## Homo sapiens ARPC2 (Actin-related protein 2/3 complex subunit 2) (entries 1 to 263 of 1317)

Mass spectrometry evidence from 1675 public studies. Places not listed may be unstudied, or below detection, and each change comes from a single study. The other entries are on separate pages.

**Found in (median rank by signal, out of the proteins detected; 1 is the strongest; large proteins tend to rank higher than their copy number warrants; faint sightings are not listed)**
* THP-1 macrophages (Homo sapiens with Vaccinia virus) — no. 74 of 7200 (1 study)
* mesangial cells — no. 77 of 6800 (1 study)
* memory T cells — no. 78 of 5500 (1 study)
* iPSC-derived microglia — no. 78 of 4800 (4 studies, 45 to 130)
* CD8+ T cell clones — no. 64 of 2800 (1 study)
* CD4+CCR6+ T cells — no. 89 of 5000 (1 study)
* naive T cells — no. 94 of 5400 (1 study)
* neutrophils — no. 77 of 2900 (5 studies, 51 to 950)
* low-density neutrophils — no. 86 of 3200 (1 study)
* chronic lymphocytic leukemia cells — no. 100 of 3800 (3 studies, 83 to 180)
* monocytes (Homo sapiens with Zika virus) — no. 88 of 2800 (1 study)
* osteoblasts — no. 140 of 7100 (1 study)
* blood neutrophils — no. 100 of 3500 (10 studies, middle half 76 to 120)
* metastatic pancreatic ductal adenocarcinoma tumor — no. 150 of 7000 (1 study)
* circulating osteoprogenitor cells — no. 96 of 2900 (1 study)
* peripheral blood mononuclear cells — no. 140 of 5900 (5 studies, 110 to 180)
* kidney tubular epithelial cells — no. 180 of 9200 (1 study)
* placenta barrier model — no. 160 of 7000 (1 study)
* THP-1 macrophages — no. 110 of 3200 (11 studies, middle half 91 to 130)
* mature monocyte-derived dendritic cells (Homo sapiens with human herpesvirus 1) — no. 120 of 3800 (1 study)
* monocyte-derived dendritic cells — no. 94 of 2100 (1 study)
* mature monocyte-derived dendritic cells — no. 130 of 3800 (1 study)
* monocyte-derived mature dendritic cells — no. 130 of 3900 (1 study)
* intermediate monocytes — no. 140 of 4100 (1 study)
* monocyte-derived mature dendritic cells (Homo sapiens with Human alphaherpesvirus 1) — no. 130 of 3900 (1 study)
* iPSC-derived astrocytes (Homo sapiens with JC polyomavirus) — no. 190 of 7600 (1 study)
* limbal epithelial stem cells — no. 140 of 4100 (1 study)
* CD4+ CAR-T cells — no. 150 of 5100 (1 study)
* bronchial epithelial cells (Homo sapiens with Severe acute respiratory syndrome-related coronavirus) — no. 160 of 5400 (1 study)
* bone marrow leukemic blasts — no. 100 of 2200 (1 study)
* microglia — no. 190 of 7200 (1 study)
* monocyte-derived mature dendritic cells (Homo sapiens with Human alphaherpesvirus 2) — no. 140 of 3900 (1 study)
* platelets — no. 130 of 3100 (7 studies, 71 to 210)
* synovial membrane — no. 190 of 7000 (1 study)
* blood platelets — no. 120 of 2600 (4 studies, 68 to 270)
* macrophages — no. 140 of 3600 (2 studies, 91 to 200)
* conventional CD4+ T cells — no. 130 of 3000 (1 study)
* induced regulatory T cells — no. 140 of 3500 (1 study)
* monocyte-derived macrophages — no. 140 of 3400 (11 studies, middle half 120 to 250)
* regulatory T cells — no. 140 of 3100 (1 study)
* CD4+ T cells — no. 180 of 5200 (4 studies, 120 to 1100)
* mature monocyte-derived dendritic cells (Homo sapiens with human herpesvirus 2) — no. 150 of 3800 (1 study)
* bronchial epithelial cells (Homo sapiens with Severe acute respiratory syndrome coronavirus 2) — no. 180 of 5400 (1 study)
* hepatic stellate cells — no. 200 of 6400 (1 study)
* liver sinusoidal endothelial cells — no. 210 of 6800 (1 study)
* organotypic epidermis — no. 210 of 6700 (1 study)
* thymus — no. 140 of 3100 (1 study)
* interventricular septum — no. 190 of 5400 (1 study)
* activated CD4+ T cells — no. 150 of 3400 (1 study)
* CD8+ CAR-T cells — no. 210 of 6400 (1 study)
* THP-1 cells (Homo sapiens with Mycobacterium marinum) — no. 150 of 3100 (1 study)
* umbilical cord blood — no. 130 of 2200 (1 study)
* cancer-associated fibroblasts — no. 230 of 6700 (2 studies, 200 to 260)
* CD3+ T cells — no. 160 of 3100 (1 study)
* MDA-MB-231-LM2 cells — no. 210 of 5600 (1 study)
* HLE-B3 cells — no. 190 of 4600 (1 study)
* pelvis — no. 210 of 5400 (1 study)
* K029A cells — no. 230 of 6600 (1 study)
* pleura — no. 210 of 5500 (1 study)
* vertebra — no. 220 of 5700 (1 study)
* skin-derived mast cells — no. 190 of 4100 (1 study)
* iPSC-derived macrophages — no. 200 of 4500 (4 studies, 64 to 390)
* giant cell tumor of bone cells — no. 260 of 7000 (1 study)
* U1 cells (Homo sapiens with Human immunodeficiency virus 1) — no. 240 of 6400 (1 study)
* CD8+ T cells — no. 150 of 2400 (4 studies, 130 to 180)
* telencephalic organoids — no. 240 of 5900 (1 study)
* mammary xenograft tumor (Homo sapiens with Mus musculus) — no. 280 of 8100 (1 study)
* THP-1 cells (Homo sapiens with Semliki Forest virus) — no. 220 of 4900 (1 study)
* skin mast cells — no. 170 of 2900 (1 study)
* intestinal epithelial cell monolayers — no. 230 of 5500 (1 study)
* pericytes — no. 250 of 6500 (1 study)
* SKM-1 cells — no. 240 of 6000 (1 study)
* naive B cells — no. 180 of 3300 (2 studies, 120 to 240)
* internal thoracic artery endothelial cells — no. 170 of 3000 (1 study)
* fibroblasts (Homo sapiens with Murine respirovirus) — no. 270 of 7300 (1 study)
* NALM-6 cells — no. 290 of 8100 (1 study)
* adipose tissue mast cells — no. 170 of 3000 (1 study)
* TEX cells — no. 260 of 6800 (1 study)
* pancreatic tumor — no. 230 of 5100 (4 studies, 180 to 280)
* Mono-Mac-6 cells — no. 250 of 6000 (1 study)
* endometrial organoids — no. 100 of 1100 (1 study)
* leukocytes — no. 96 of 880 (1 study)
* colon goblet cells — no. 270 of 6800 (1 study)
* T cells — no. 200 of 3700 (7 studies, 98 to 470)
* LS1034 cells — no. 290 of 7900 (1 study)
* bone marrow mesenchymal progenitor cells — no. 200 of 3500 (1 study)
* HFF-1 cells (Homo sapiens with Human betaherpesvirus 5) — no. 240 of 5100 (1 study)
* pancreatic duct-like organoids — no. 240 of 5200 (2 studies, 230 to 250)
* leukemic stem/progenitor cells — no. 300 of 7800 (1 study)
* GAMG cells — no. 280 of 7000 (2 studies, 280 to 290)
* EOL-1 cells — no. 260 of 5900 (1 study)
* cardiac fibroblasts — no. 190 of 3200 (2 studies, 170 to 220)
* monocytes — no. 190 of 2900 (4 studies, 82 to 640)
* WM239A cells — no. 290 of 7200 (1 study)
* SD-1 cells — no. 260 of 5700 (1 study)
* white blood cells — no. 160 of 2100 (2 studies, 140 to 180)
* gingival fibroblasts (Homo sapiens with Human alphaherpesvirus 1) — no. 250 of 5200 (1 study)
* BJ fibroblasts — no. 170 of 2500 (1 study)
* Hs68 cells — no. 120 of 1200 (1 study)
* SIG-M5 cells — no. 270 of 5800 (1 study)
* MM6 cells — no. 270 of 5900 (1 study)
* bone marrow stromal cells — no. 190 of 2800 (2 studies, 140 to 240)
* meibomian gland carcinoma cells — no. 220 of 3800 (1 study)
* differentiated neural progenitor cells — no. 280 of 5900 (1 study)
* skin organoid epidermis — no. 300 of 7100 (1 study)
* lymphoblastoid cells — no. 220 of 3600 (2 studies, 190 to 250)
* WI-38 cells — no. 180 of 2500 (1 study)
* CD34+ hematopoietic stem/progenitor cells — no. 300 of 7000 (1 study)
* Tig120 fibroblasts — no. 220 of 3500 (1 study)
* endothelial cells — no. 240 of 4300 (1 study)
* transplanted colon organoids — no. 250 of 4700 (1 study)
* bladder cancer cell lines — no. 260 of 4900 (1 study)
* cancer cell lines — no. 310 of 6900 (2 studies, 280 to 340)
* skin fibroblasts — no. 230 of 3900 (10 studies, middle half 210 to 380)
* LOUCY cells — no. 220 of 3600 (1 study)
* CA1 region of hippocampus — no. 270 of 5300 (1 study)
* ovarian clear cell carcinoma cells — no. 290 of 6100 (1 study)
* LS180 cells — no. 390 of 11000 (1 study)
* aortic endothelial cells — no. 290 of 6100 (2 studies, 180 to 410)
* 3D bone model — no. 220 of 3300 (1 study)
* HPNE cells — no. 260 of 4900 (1 study)
* osteosarcoma cells — no. 320 of 7100 (1 study)
* cardiac endothelial cells — no. 350 of 8400 (1 study)
* MEL202 R625G-DEG cells — no. 340 of 7900 (1 study)
* pancreatic tumor epithelium — no. 220 of 3200 (1 study)
* mobilized peripheral blood CD34+ cells — no. 350 of 8300 (1 study)
* perirhinal cortex — no. 270 of 4900 (1 study)
* cultured cancer cells — no. 350 of 8300 (1 study)
* MCF7 and T47D cells — no. 330 of 7400 (1 study)
* ovarian tumor — no. 330 of 7300 (3 studies, 240 to 400)
* mesenchymal stem cells — no. 270 of 4800 (4 studies, 97 to 390)
* lung microvascular endothelial cells — no. 270 of 4600 (1 study)
* BxPC-3 cells — no. 230 of 3300 (3 studies, 230 to 370)
* Burkitt lymphoma tumor — no. 280 of 4900 (1 study)
* HFF-1 cells — no. 270 of 4700 (4 studies, 220 to 400)
* ARPE-19 cells — no. 320 of 6600 (2 studies, 290 to 360)
* peripheral blood leukemia cells — no. 300 of 5600 (3 studies, 220 to 350)
* PL-21 cells — no. 300 of 5700 (1 study)
* BJ-5ta cells — no. 320 of 6400 (1 study)
* dental pulp stem cells — no. 270 of 4400 (1 study)
* MV4-11 cells — no. 320 of 6300 (6 studies, 270 to 460)
* dermal fibroblasts — no. 300 of 5300 (10 studies, middle half 240 to 350)
* HL-60 cells — no. 280 of 4600 (6 studies, 180 to 400)
* JeKo-1 cells — no. 300 of 5500 (1 study)
* lentoid bodies — no. 380 of 8700 (1 study)
* astrocytes — no. 260 of 4000 (3 studies, 250 to 520)
* melanoma — no. 350 of 7300 (3 studies, 300 to 600)
* stratum corneum — no. 240 of 3500 (1 study)
* brain endothelial cells — no. 380 of 8500 (1 study)
* bone marrow mesenchymal stem cells — no. 260 of 4000 (3 studies, 120 to 350)
* lung endothelial cells — no. 380 of 8500 (1 study)
* gastric tumor tissue immune cells — no. 170 of 1600 (1 study)
* RPTEC/TERT1 cells — no. 240 of 3300 (2 studies, 200 to 280)
* KM12C cells — no. 350 of 6800 (1 study)
* MEG-01 cells — no. 360 of 7300 (2 studies, 320 to 400)
* lung tumor — no. 290 of 4700 (5 studies, 240 to 380)
* liver endothelial cells — no. 390 of 8400 (1 study)
* synovial fibroblasts — no. 330 of 6000 (1 study)
* pelvis bone marrow — no. 320 of 5500 (1 study)
* rectal cancer — no. 270 of 4000 (1 study)
* THP-1 cells — no. 290 of 4400 (20 studies, middle half 170 to 370)
* HUVEC — no. 330 of 6000 (7 studies, 200 to 410)
* 1321N1 cells — no. 450 of 11000 (1 study)
* OCI-AML5 cells — no. 330 of 5900 (1 study)
* kidney endothelial cells — no. 400 of 8500 (1 study)
* blood outgrowth endothelial cells — no. 400 of 8300 (1 study)
* adipose-derived stem cells — no. 240 of 3100 (1 study)
* LGG275 astrocytoma cells — no. 320 of 5300 (1 study)
* endothelial colony forming cells — no. 400 of 8300 (1 study)
* fibroblasts — no. 340 of 5700 (6 studies, 250 to 600)
* carotid artery — no. 210 of 2200 (1 study)
* cultured adipocytes — no. 350 of 6000 (1 study)
* pancreatic tumor stroma — no. 200 of 1900 (1 study)
* lung adenocarcinoma cells — no. 340 of 5600 (3 studies, 310 to 570)
* gingival crevicular fluid (Homo sapiens with microbial community) — no. 220 of 2500 (1 study)
* SK-MEL-147 cells — no. 410 of 8000 (1 study)
* PLB-985 cells — no. 350 of 5900 (1 study)
* BT-20 cells — no. 350 of 6000 (2 studies, 300 to 410)
* OCI-AML2 cells — no. 330 of 5200 (2 studies, 320 to 340)
* urothelial tumoroids — no. 280 of 3800 (1 study)
* cartilage chondrocytes — no. 260 of 3100 (1 study)
* nasal epithelium ALI culture — no. 300 of 4300 (1 study)
* Ramos cells — no. 310 of 4500 (5 studies, 200 to 420)
* KG-1 cells — no. 360 of 6000 (1 study)
* olfactory neuroepithelial cells — no. 250 of 2900 (1 study)
* coronary artery endothelial cells — no. 290 of 3900 (4 studies, 210 to 400)
* 143B cells — no. 320 of 4500 (1 study)
* iPSC-derived endothelial cells — no. 390 of 6700 (1 study)
* HFF-1 cells (Homo sapiens with Monkeypox virus) — no. 260 of 3000 (1 study)
* NCH82 cells — no. 240 of 2600 (1 study)
* myoblasts (Homo sapiens with Zika virus) — no. 280 of 3300 (1 study)
* bone marrow mesenchymal stromal cells — no. 330 of 4800 (2 studies, 330 to 340)
* ML-2 cells — no. 370 of 5800 (1 study)
* SKOV3-IP1 cells — no. 380 of 6300 (1 study)
* DKFZ-BT40 cells — no. 360 of 5600 (1 study)
* carotid atherosclerotic plaque — no. 260 of 3000 (2 studies, 200 to 330)
* glioblastoma tumor — no. 270 of 3100 (1 study)
* peripheral blood leukocytes — no. 310 of 4100 (1 study)
* myoblasts — no. 250 of 2700 (2 studies, 230 to 270)
* maternal-fetal contact region — no. 170 of 1200 (1 study)
* head and neck squamous cell carcinoma tumor — no. 470 of 9200 (1 study)
* Mast97 cells — no. 460 of 8700 (1 study)
* NB1 cells — no. 450 of 8300 (2 studies, 220 to 680)
* Calu-3 cells (Homo sapiens with Severe acute respiratory syndrome coronavirus 2) — no. 420 of 7400 (4 studies, 190 to 610)
* intervertebral disc (Homo sapiens with Mycobacterium tuberculosis) — no. 180 of 1400 (1 study)
* NB4 cells — no. 340 of 4900 (2 studies, 260 to 420)
* KM12L4a cells — no. 370 of 5600 (1 study)
* nasal epithelium ALI culture (Homo sapiens with Severe acute respiratory syndrome coronavirus 2) — no. 320 of 4300 (1 study)
* lymphoma cell lines — no. 470 of 9100 (1 study)
* liver metastasis — no. 410 of 7000 (1 study)
* urothelial cells (Homo sapiens with BK polyomavirus) — no. 430 of 7500 (1 study)
* brain microvascular endothelial cells — no. 340 of 4900 (5 studies, 300 to 750)
* SCaBER cells — no. 360 of 5400 (1 study)
* induced neurons — no. 380 of 5900 (5 studies, 220 to 520)
* B cells — no. 270 of 2900 (3 studies, 200 to 1800)
* intestinal organoid monolayers (Homo sapiens with microbial community) — no. 400 of 6300 (1 study)
* HFFF-TERT fibroblasts — no. 410 of 6900 (2 studies, 230 to 600)
* urothelial cells — no. 430 of 7500 (1 study)
* iPSC-derived neuronal cells — no. 440 of 7600 (1 study)
* SK-HEP-1 cells — no. 300 of 3600 (1 study)
* foreskin fibroblasts — no. 270 of 3000 (3 studies, 250 to 290)
* AML cells — no. 380 of 5800 (4 studies, 150 to 820)
* upper respiratory tract swabs (Homo sapiens with Severe acute respiratory syndrome coronavirus 2) — no. 180 of 1200 (1 study)
* thoracic aorta — no. 420 of 6800 (1 study)
* SNU-423 cells — no. 410 of 6600 (1 study)
* RS4;11 cells — no. 390 of 5800 (1 study)
* OCI-AML3 cells — no. 330 of 4300 (3 studies, 260 to 450)
* N/TERT keratinocytes — no. 350 of 4700 (1 study)
* stem cell-derived cardiomyocyte aggregates — no. 320 of 4000 (1 study)
* saliva (microbial community with Homo sapiens) — no. 170 of 1100 (1 study)
* AsPC-1 cells — no. 320 of 4000 (3 studies, 280 to 340)
* enteroids — no. 410 of 6300 (1 study)
* pancreatic neuroendocrine neoplasm — no. 430 of 7000 (1 study)
* Hs 578T cells — no. 390 of 5600 (2 studies, 170 to 620)
* skin tumor — no. 310 of 3500 (2 studies, 200 to 410)
* HFFF-TERT fibroblasts (Homo sapiens with Vaccinia virus) — no. 430 of 6900 (2 studies, 250 to 620)
* peripheral blood AML blasts — no. 390 of 5500 (1 study)
* SiHa cells (Homo sapiens with Human papillomavirus type 16) — no. 330 of 3900 (1 study)
* colon mucosa — no. 320 of 3700 (4 studies, 300 to 350)
* low-grade serous ovarian cancer cells — no. 310 of 3400 (1 study)
* T2 cells — no. 360 of 4700 (1 study)
* N/TERT-1 keratinocytes — no. 440 of 6900 (1 study)
* tumor interstitial fluid — no. 250 of 2200 (1 study)
* colorectal tumor — no. 340 of 4000 (5 studies, 220 to 460)
* MUTZ-3 cells — no. 340 of 4200 (1 study)
* iPSC-derived dopaminergic neurons — no. 500 of 8800 (1 study)
* neurons — no. 400 of 5800 (1 study)
* embryo — no. 180 of 1200 (1 study)
* MAST109 cells — no. 500 of 8700 (1 study)
* TIG-3 cells — no. 440 of 6700 (1 study)
* double-positive cells — no. 410 of 5800 (1 study)
* meningioma — no. 220 of 1600 (2 studies, 130 to 300)
* hTERT RPE-1 cells — no. 450 of 7100 (3 studies, 400 to 560)
* SEM cells — no. 480 of 8100 (1 study)
* patient-derived tumoroids — no. 440 of 6600 (1 study)
* MRC-5 cells — no. 320 of 3500 (3 studies, 280 to 650)
* KCNR cells — no. 500 of 8700 (1 study)
* CD34+ bone marrow cells — no. 350 of 4100 (1 study)
* femoral artery — no. 330 of 3600 (1 study)
* A549 cells (Homo sapiens with Influenza B virus) — no. 400 of 5300 (1 study)
* NCI-H838 cells — no. 310 of 3100 (1 study)
* entorhinal cortex — no. 380 of 4800 (1 study)
* HSB-2 cells — no. 320 of 3300 (1 study)